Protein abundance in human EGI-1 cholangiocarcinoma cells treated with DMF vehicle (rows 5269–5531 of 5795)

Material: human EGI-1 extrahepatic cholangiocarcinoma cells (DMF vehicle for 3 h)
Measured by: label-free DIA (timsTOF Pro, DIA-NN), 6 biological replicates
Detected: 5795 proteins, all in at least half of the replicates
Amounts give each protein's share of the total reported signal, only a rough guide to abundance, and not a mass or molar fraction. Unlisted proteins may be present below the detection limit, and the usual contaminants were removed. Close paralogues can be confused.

5269. NDUFA2 [O43678]	14 ppm
5270. ZNF592 [Q92610]	14 ppm
5271. LONP2 [Q86WA8]	14 ppm, seen in 5 of 6
5272. MTARC1 [Q5VT66]	14 ppm
5273. GXYLT1 [Q4G148]	14 ppm
5274. BSDC1 [Q9NW68]	14 ppm, seen in 4 of 6
5275. LRP10 [Q7Z4F1]	14 ppm
5276. ELP5 [Q8TE02]	14 ppm, seen in 4 of 6
5277. RC3H1 [Q5TC82]	14 ppm
5278. TTC38 [Q5R3I4]	14 ppm
5279. DPP8 [Q6V1X1]	14 ppm, seen in 4 of 6
5280. UQCC3 [Q6UW78]	14 ppm, seen in 4 of 6
5281. COMMD10 [Q9Y6G5]	14 ppm
5282. KCNN4 [O15554]	14 ppm
5283. EEPD1 [Q7L9B9]	14 ppm
5284. ORMDL3 [Q8N138]	14 ppm, seen in 5 of 6
5285. CD74 [P04233]	14 ppm
5286. BLM [P54132]	14 ppm
5287. TMEM222 [Q9H0R3]	14 ppm
5288. MCL1 [Q07820]	14 ppm, seen in 5 of 6
5289. MICU2 [Q8IYU8]	14 ppm, seen in 5 of 6
5290. PPP1R37 [O75864]	14 ppm
5291. AMD1 [P17707]	14 ppm
5292. TCAF2 [A6NFQ2]	14 ppm
5293. PDCD2 [Q16342]	14 ppm
5294. TCF12 [Q99081]	14 ppm
5295. RBMXL1 [Q96E39]	14 ppm
5296. NSMCE1 [Q8WV22]	14 ppm, seen in 4 of 6
5297. SLU7 [O95391]	14 ppm
5298. MIB1 [Q86YT6]	14 ppm
5299. SCOC [Q9UIL1]	14 ppm, seen in 5 of 6
5300. UQCC1 [Q9NVA1]	14 ppm, seen in 5 of 6
5301. MMS22L [Q6ZRQ5]	14 ppm, seen in 5 of 6
5302. MMACHC [Q9Y4U1]	14 ppm, seen in 5 of 6
5303. TCF20 [Q9UGU0]	14 ppm
5304. AFTPH [Q6ULP2]	14 ppm
5305. PHC3 [Q8NDX5]	14 ppm, seen in 5 of 6
5306. QPCTL [Q9NXS2]	14 ppm
5307. LRRC58 [Q96CX6]	14 ppm, seen in 5 of 6
5308. VPS37A [Q8NEZ2]	14 ppm
5309. RAB23 [Q9ULC3]	14 ppm
5310. TENT4B [Q8NDF8]	14 ppm
5311. TMEM40 [Q8WWA1]	14 ppm
5312. RFWD3 [Q6PCD5]	14 ppm
5313. CRYL1 [Q9Y2S2]	14 ppm
5314. KBTBD4 [Q9NVX7]	14 ppm
5315. TBCEL [Q5QJ74]	14 ppm, seen in 5 of 6
5316. ALKBH8 [Q96BT7]	14 ppm
5317. SIKE1 [Q9BRV8]	14 ppm
5318. THAP12 [O43422]	14 ppm
5319. SLC1A4 [P43007]	14 ppm, seen in 5 of 6
5320. GTF3C6 [Q969F1]	14 ppm
5321. RASSF7 [Q02833]	14 ppm
5322. BORCS5 [Q969J3]	14 ppm, seen in 4 of 6
5323. NFYA [P23511]	14 ppm
5324. USP32 [Q8NFA0]	14 ppm
5325. SUMF1 [Q8NBK3]	13 ppm
5326. ATP6V0D2 [Q8N8Y2]	13 ppm, seen in 4 of 6
5327. RABGAP1L [Q5R372]	13 ppm
5328. ZFTRAF1 [P0DTL6]	13 ppm, seen in 5 of 6
5329. TANC1 [Q9C0D5]	13 ppm
5330. ABL1 [P00519]	13 ppm
5331. ZNF143 [P52747]	13 ppm
5332. SNX30 [Q5VWJ9]	13 ppm, seen in 5 of 6
5333. PDK3 [Q15120]	13 ppm
5334. ASMTL [O95671]	13 ppm
5335. IFNGR1 [P15260]	13 ppm
5336. IL1A [P01583]	13 ppm, seen in 5 of 6
5337. LRRC42 [Q9Y546]	13 ppm
5338. TMEM223 [A0PJW6]	13 ppm
5339. CENPH [Q9H3R5]	13 ppm, seen in 5 of 6
5340. CCDC93 [Q567U6]	13 ppm
5341. SPIRE1 [Q08AE8]	13 ppm
5342. PITPNM1 [O00562]	13 ppm
5343. GDPGP1 [Q6ZNW5]	13 ppm
5344. KLF3 [P57682]	13 ppm, seen in 5 of 6
5345. TCEAL3 [Q969E4]	13 ppm
5346. SLC39A14 [Q15043]	13 ppm
5347. MCM3AP [O60318]	13 ppm
5348. PEX16 [Q9Y5Y5]	13 ppm
5349. DGUOK [Q16854]	13 ppm, seen in 5 of 6
5350. HERPUD2 [Q9BSE4]	13 ppm
5351. MIF4GD [A9UHW6]	13 ppm, seen in 5 of 6
5352. SPAST [Q9UBP0]	13 ppm
5353. EXPH5 [Q8NEV8]	13 ppm, seen in 5 of 6
5354. CAPN8 [A6NHC0]	13 ppm
5355. PDRG1 [Q9NUG6]	13 ppm
5356. FRMD6 [Q96NE9]	13 ppm
5357. ETV6 [P41212]	13 ppm
5358. KIF13A [Q9H1H9]	13 ppm
5359. TSR3 [Q9UJK0]	13 ppm, seen in 5 of 6
5360. IL1RN [P18510]	13 ppm, seen in 4 of 6
5361. GGPS1 [O95749]	13 ppm
5362. BEND3 [Q5T5X7]	13 ppm, seen in 4 of 6
5363. FOXA1 [P55317]	13 ppm
5364. FAM20B [O75063]	13 ppm
5365. CAAP1 [Q9H8G2]	13 ppm
5366. AVEN [Q9NQS1]	13 ppm
5367. MTG1 [Q9BT17]	13 ppm
5368. RECQL4 [O94761]	13 ppm
5369. APPL2 [Q8NEU8]	13 ppm
5370. MIER2 [Q8N344]	13 ppm, seen in 5 of 6
5371. GSKIP [Q9P0R6]	13 ppm, seen in 3 of 6
5372. CKS2 [P33552]	13 ppm
5373. GOLGA1 [Q92805]	13 ppm
5374. TUT7 [Q5VYS8]	13 ppm
5375. KDF1 [Q8NAX2]	13 ppm
5376. NHLRC3 [Q5JS37]	13 ppm, seen in 5 of 6
5377. CYB5R4 [Q7L1T6]	13 ppm
5378. PDE4DIP [Q5VU43]	13 ppm
5379. CCDC127 [Q96BQ5]	13 ppm
5380. MPHOSPH8 [Q99549]	13 ppm
5381. TOR3A [Q9H497]	13 ppm, seen in 5 of 6
5382. IRF2BP1 [Q8IU81]	13 ppm
5383. ACSF3 [Q4G176]	13 ppm
5384. TSC2 [P49815]	13 ppm, seen in 5 of 6
5385. FAAP100 [Q0VG06]	13 ppm, seen in 5 of 6
5386. THEM4 [Q5T1C6]	13 ppm, seen in 5 of 6
5387. MAFG [O15525]	13 ppm
5388. PRR14 [Q9BWN1]	13 ppm
5389. STEEP1 [Q9H5V9]	13 ppm, seen in 4 of 6
5390. DHX35 [Q9H5Z1]	13 ppm
5391. SIPA1L1 [O43166]	13 ppm
5392. GLCE [O94923]	13 ppm
5393. TMEM30B [Q3MIR4]	13 ppm
5394. PLEKHM2 [Q8IWE5]	13 ppm, seen in 4 of 6
5395. PKNOX1 [P55347]	13 ppm
5396. ZNF574 [Q6ZN55]	13 ppm
5397. D2HGDH [Q8N465]	13 ppm
5398. FUT3 [P21217]	13 ppm
5399. POLR3A [O14802]	13 ppm
5400. TFPT [P0C1Z6]	13 ppm
5401. HSPG2 [P98160]	13 ppm, seen in 5 of 6
5402. AASS [Q9UDR5]	13 ppm, seen in 5 of 6
5403. MT-ND4 [P03905]	13 ppm, seen in 4 of 6
5404. COQ6 [Q9Y2Z9]	12 ppm
5405. PRMT9 [Q6P2P2]	12 ppm, seen in 5 of 6
5406. L1CAM [P32004]	12 ppm, seen in 5 of 6
5407. AKAP17A [Q02040]	12 ppm
5408. SPOP [O43791]	12 ppm
5409. PHF3 [Q92576]	12 ppm
5410. TANC2 [Q9HCD6]	12 ppm
5411. FAIM [Q9NVQ4]	12 ppm, seen in 5 of 6
5412. CEP78 [Q5JTW2]	12 ppm
5413. OTUB2 [Q96DC9]	12 ppm
5414. TVP23B [Q9NYZ1]	12 ppm, seen in 4 of 6
5415. CDS2 [O95674]	12 ppm, seen in 5 of 6
5416. BECN1 [Q14457]	12 ppm
5417. DNAJC16 [Q9Y2G8]	12 ppm
5418. NCOA3 [Q9Y6Q9]	12 ppm
5419. DGKZ [Q13574]	12 ppm, seen in 5 of 6
5420. USP43 [Q70EL4]	12 ppm
5421. USP22 [Q9UPT9]	12 ppm, seen in 5 of 6
5422. CCNB2 [O95067]	12 ppm
5423. MAP4K3 [Q8IVH8]	12 ppm
5424. BRCA1 [P38398]	12 ppm, seen in 5 of 6
5425. KNL1 [Q8NG31]	12 ppm
5426. NCOA6 [Q14686]	12 ppm
5427. DLGAP4 [Q9Y2H0]	12 ppm
5428. NTAQ1 [Q96HA8]	12 ppm
5429. GAMT [Q14353]	12 ppm
5430. POLE4 [Q9NR33]	12 ppm, seen in 4 of 6
5431. ZSWIM8 [A7E2V4]	12 ppm, seen in 5 of 6
5432. NDUFB11 [Q9NX14]	12 ppm, seen in 4 of 6
5433. RNF169 [Q8NCN4]	12 ppm
5434. MON1B [Q7L1V2]	12 ppm
5435. WAC [Q9BTA9]	12 ppm
5436. HACD2 [Q6Y1H2]	12 ppm, seen in 4 of 6
5437. SNX11 [Q9Y5W9]	12 ppm, seen in 4 of 6
5438. WDR62 [O43379]	12 ppm
5439. NFAT5 [O94916]	12 ppm
5440. MYCBP2 [O75592]	12 ppm
5441. NBEAL1 [Q6ZS30]	12 ppm, seen in 3 of 6
5442. BARD1 [Q99728]	12 ppm
5443. SIRT6 [Q8N6T7]	12 ppm
5444. CHD2 [O14647]	12 ppm
5445. VPS50 [Q96JG6]	12 ppm
5446. TBC1D10A [Q9BXI6]	12 ppm, seen in 5 of 6
5447. CHD3 [Q12873]	12 ppm
5448. EEF1AKMT2 [Q5JPI9]	12 ppm, seen in 5 of 6
5449. PHF2 [O75151]	12 ppm, seen in 4 of 6
5450. MRTFA [Q969V6]	12 ppm
5451. TTC7A [Q9ULT0]	12 ppm
5452. PDZK1 [Q5T2W1]	12 ppm, seen in 4 of 6
5453. AMACR [Q9UHK6]	12 ppm, seen in 4 of 6
5454. ANKRD40 [Q6AI12]	12 ppm
5455. HINT3 [Q9NQE9]	12 ppm
5456. EVI5 [O60447]	12 ppm
5457. ICE2 [Q659A1]	12 ppm
5458. EYA3 [Q99504]	12 ppm
5459. A2ML1 [A8K2U0]	12 ppm
5460. ROR1 [Q01973]	12 ppm
5461. DNA2 [P51530]	12 ppm
5462. NAT1 [P18440]	12 ppm
5463. NAXD [Q8IW45]	12 ppm, seen in 5 of 6
5464. CDT1 [Q9H211]	12 ppm, seen in 5 of 6
5465. TSC1 [Q92574]	12 ppm
5466. MECP2 [P51608]	12 ppm, seen in 5 of 6
5467. TMEM51 [Q9NW97]	12 ppm, seen in 5 of 6
5468. GLTP [Q9NZD2]	12 ppm, seen in 4 of 6
5469. TIPIN [Q9BVW5]	12 ppm
5470. TPRKB [Q9Y3C4]	12 ppm
5471. LPIN3 [Q9BQK8]	12 ppm
5472. ALG6 [Q9Y672]	12 ppm, seen in 4 of 6
5473. GSTCD [Q8NEC7]	12 ppm
5474. ZC3H7A [Q8IWR0]	12 ppm
5475. TRAF6 [Q9Y4K3]	12 ppm, seen in 5 of 6
5476. MAP3K1 [Q13233]	12 ppm
5477. TRAPPC6B [Q86SZ2]	12 ppm, seen in 5 of 6
5478. DMAC2 [Q9NW81]	12 ppm
5479. RECQL5 [O94762]	12 ppm, seen in 4 of 6
5480. CHCHD1 [Q96BP2]	12 ppm, seen in 5 of 6
5481. PCCB [P05166]	11 ppm
5482. BRD7 [Q9NPI1]	11 ppm
5483. CDK13 [Q14004]	11 ppm
5484. SPTA1 [P02549]	11 ppm, seen in 5 of 6
5485. E2F4 [Q16254]	11 ppm, seen in 5 of 6
5486. C9orf40 [Q8IXQ3]	11 ppm
5487. TMEM209 [Q96SK2]	11 ppm
5488. PIBF1 [Q8WXW3]	11 ppm
5489. CIZ1 [Q9ULV3]	11 ppm
5490. USP33 [Q8TEY7]	11 ppm
5491. RALBP1 [Q15311]	11 ppm
5492. MRS2 [Q9HD23]	11 ppm
5493. CLN5 [O75503]	11 ppm, seen in 5 of 6
5494. CEBPB [P17676]	11 ppm, seen in 5 of 6
5495. PPP2R5B [Q15173]	11 ppm, seen in 3 of 6
5496. FANCD2 [Q9BXW9]	11 ppm, seen in 5 of 6
5497. AHR [P35869]	11 ppm
5498. HERC2 [O95714]	11 ppm
5499. ZNF830 [Q96NB3]	11 ppm
5500. SLC38A10 [Q9HBR0]	11 ppm, seen in 5 of 6
5501. OGFRL1 [Q5TC84]	11 ppm, seen in 4 of 6
5502. DHRS3 [O75911]	11 ppm, seen in 5 of 6
5503. SP2 [Q02086]	11 ppm
5504. PSRC1 [Q6PGN9]	11 ppm
5505. TAB2 [Q9NYJ8]	11 ppm
5506. FBXL8 [Q96CD0]	11 ppm, seen in 5 of 6
5507. BACH1 [O14867]	11 ppm
5508. SLC7A11 [Q9UPY5]	11 ppm
5509. PUSL1 [Q8N0Z8]	11 ppm, seen in 5 of 6
5510. FHIP1B [Q8N612]	11 ppm, seen in 4 of 6
5511. MED31 [Q9Y3C7]	11 ppm, seen in 5 of 6
5512. MAPRE3 [Q9UPY8]	11 ppm
5513. RELB [Q01201]	11 ppm, seen in 5 of 6
5514. LENG8 [Q96PV6]	11 ppm
5515. OTUD5 [Q96G74]	11 ppm
5516. MTX3 [Q5HYI7]	11 ppm
5517. IFRD1 [O00458]	11 ppm
5518. ACTR8 [Q9H981]	11 ppm
5519. PHF6 [Q8IWS0]	11 ppm
5520. ID1 [P41134]	11 ppm
5521. TMCC3 [Q9ULS5]	11 ppm, seen in 5 of 6
5522. BICC1 [Q9H694]	11 ppm
5523. TEX2 [Q8IWB9]	11 ppm, seen in 5 of 6
5524. DSN1 [Q9H410]	11 ppm
5525. SULT2B1 [O00204]	11 ppm
5526. THAP4 [Q8WY91]	11 ppm, seen in 5 of 6
5527. GPATCH1 [Q9BRR8]	11 ppm
5528. DOCK1 [Q14185]	11 ppm
5529. DAPK3 [O43293]	11 ppm, seen in 4 of 6
5530. SYTL1 [Q8IYJ3]	11 ppm, seen in 4 of 6
5531. E2F3 [O00716]	11 ppm, seen in 5 of 6